## Haloferax volcanii HVO_2239, UspA domain protein

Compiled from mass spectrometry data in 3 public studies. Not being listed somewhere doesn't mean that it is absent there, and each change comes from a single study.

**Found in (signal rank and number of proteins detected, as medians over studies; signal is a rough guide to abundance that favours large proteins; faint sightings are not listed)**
cultured cells: no. 270 of 2100 (2 studies, 270 to 280)

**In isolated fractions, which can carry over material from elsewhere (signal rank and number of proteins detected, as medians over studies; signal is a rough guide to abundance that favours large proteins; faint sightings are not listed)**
cultured cells, soluble fraction: no. 370 of 2200 (1 study)
cultured cells, membranes: no. 600 of 2200 (1 study)